## LIF Leukemia inhibitory factor, Homo sapiens

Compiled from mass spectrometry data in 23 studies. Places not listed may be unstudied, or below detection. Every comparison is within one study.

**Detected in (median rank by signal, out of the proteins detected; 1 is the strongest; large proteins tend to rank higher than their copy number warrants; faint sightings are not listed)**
- skin-derived mast cells | #920 of 4100 (1 study)
- T cells | #2800 of 4400 (1 study)
- melanoma cells | #4600 of 7400 (1 study)
- SNU-C5 cells (Homo sapiens with Escherichia coli) | #5300 of 9100 (1 study)
- SNU-C5 cells | #5500 of 8000 (1 study)

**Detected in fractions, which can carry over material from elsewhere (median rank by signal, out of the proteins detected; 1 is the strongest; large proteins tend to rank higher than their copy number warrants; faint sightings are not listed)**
- colorectal cancer organoids, culture medium | #290 of 3700 (1 study)
- fibroblasts, culture medium | #180 of 1300 (1 study)
- HS-5 cells, culture medium | #340 of 1900 (1 study)
- SW480 cells, culture medium | #580 of 5100 (1 study)
- RKO cells, culture medium | #440 of 2200 (1 study)
- MDA-MB-468 cells, culture medium | #500 of 2400 (1 study)
- HCT116 cells, culture medium | #510 of 2500 (1 study)
- LS1034 cells, culture medium | #1200 of 5700 (1 study)
- engineered vascular tissue, soluble extract | #1900 of 8100 (1 study)

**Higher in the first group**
- ITM2B knockdown vs control [migrasomes purified from human 786-O renal carcinoma cells]: 1.9-fold (n=3)
- CHIR99021 vs untreated [concentrated conditioned medium of human bone marrow-derived multipotent stromal cells cultured in serum-free medium]: 2.1-fold (n=4)
- CHIR99021 plus IFN-gamma vs IFN-gamma alone [concentrated conditioned medium of human bone marrow-derived multipotent stromal cells cultured in serum-free medium]: 2-fold (n=4)
- L37AY40A mutant anastellin (30 µM, 24 h) vs untreated [conditioned basal media from primary human coronary artery smooth muscle cells]: 1.6-fold (n=3)
- everolimus vs DMSO [CT5-3hTERT cancer-associated fibroblast spheroids]: 3.6-fold (n=3)
- omipalisib vs DMSO [CT5-3hTERT cancer-associated fibroblast spheroids]: 5.2-fold (n=3)
- differentiated glioma cells vs glioma stem-like cells [conditioned medium of patient-derived human glioblastoma cell lines MGG4, MGG6 and MGG8]: quantified only in differentiated cells (n=3)
- serum starvation (0.01% FBS, 1 day) vs complete medium [proliferative early-passage human IMR90 lung fibroblasts]: 1.8-fold (n=3)
- 8 uM Bortezomib (4 h) vs untreated, proliferative cells [human IMR90 lung fibroblasts]: 2-fold (n=4)
- 8 uM Bortezomib (4 h) vs untreated, senescent cells [human IMR90 lung fibroblasts]: 2.9-fold (n=4)
- TGF-β1 (48 h) vs untreated [culture medium of human kidney PDGFRβ+ mesenchymal cells]: 1.9-fold (n=3)
- TGF-β1 (72 h) vs untreated [culture medium of human kidney PDGFRβ+ mesenchymal cells]: 2-fold (n=3)
- TGF-β1 (96 h) vs untreated [culture medium of human kidney PDGFRβ+ mesenchymal cells]: 1.7-fold (n=3)
- stimulation (anti-CD3/CD28, IL-12, IL-18, 18 h) vs IL-2 only [IL-2 expanded human MAIT cells isolated from blood and cultured]: 13-fold (n=4)
- TGFb1 (20 ng/ml, 5 h) vs untreated, both with control siRNA [conditioned medium of immortalized Duchenne muscular dystrophy human myotubes]: 20-fold (n=3)
- TGFb1 (20 ng/ml, 5 h) vs untreated, both with SETDB1 knockdown [conditioned medium of immortalized Duchenne muscular dystrophy human myotubes]: 17-fold (n=3)
- IL-1β priming vs unprimed [conditioned medium of placenta-derived mesenchymal stromal cells from human donors]: 5.1-fold (n=3)
- differentiation for 10 days vs undifferentiated, wild type [human SH-SY5Y neuroblastoma cells]: quantified only in WT differentiated 10 (n=3)
- chronic vs acute stimulation at day 8 [in vitro stimulated primary human T cells]: 11-fold (n=3)

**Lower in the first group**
- LYN knockout vs wild type [secreted proteins in serum-free conditioned medium of human HS-5 bone marrow stromal cells]: 13-fold (n=3)